## Fructilactobacillus recolonization versus germ-free whole Drosophila melanogaster: protein changes

Germ-free fruit flies were recolonized with Fructilactobacillus, a lactic acid bacterium of the fly gut, and maintained as a gnotobiotic line; their whole-body proteome is compared here with that of germ-free flies.

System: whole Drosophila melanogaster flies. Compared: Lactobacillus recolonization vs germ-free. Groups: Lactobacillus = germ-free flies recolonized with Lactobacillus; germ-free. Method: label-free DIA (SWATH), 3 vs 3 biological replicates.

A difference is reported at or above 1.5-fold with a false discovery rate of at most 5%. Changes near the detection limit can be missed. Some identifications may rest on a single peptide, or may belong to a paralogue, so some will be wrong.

Of 1794 proteins tested, 3 were higher and 1 lower in “Lactobacillus” than in “germ-free”.

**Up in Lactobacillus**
gene,protein_id,protein_name,factor,same_direction_in
Dmel\CG3788,Q8T8S2,Uridine phosphorylase,19x,2/2
SP191,Q8T429,Peptidase S1 domain-containing protein,6.4x,2/2
UQCR-6.4,Q500Y7,GEO11443p1,1.7x,3/3

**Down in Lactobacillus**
gene,protein_id,protein,factor,same_direction_in
Wdr81,Q9VKD0,GH12955p,2.6x,3/3

Uridine phosphorylase, a nucleoside salvage enzyme, rises strongly with the bacterium, alongside a gut-type serine protease. Conventionally reared flies show largely the same differences from germ-free flies, so these changes seem to be a general response to gut bacteria rather than one specific to Fructilactobacillus.